== Tc00.1047053508177.70 (Uncharacterized protein) in Trypanosoma cruzi ==

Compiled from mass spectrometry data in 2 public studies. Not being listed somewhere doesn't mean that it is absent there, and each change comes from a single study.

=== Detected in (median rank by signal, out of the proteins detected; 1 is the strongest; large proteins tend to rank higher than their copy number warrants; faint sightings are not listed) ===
amastigotes — rank 400 of 4700 (1 study)
cultured cells — rank 1100 of 1900 (1 study)
epimastigotes — rank 2400 of 7500 (1 study)

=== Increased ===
amastigote vs epimastigote stage — Trypanosoma cruzi CL Brener parasites — 7.6× (n=8)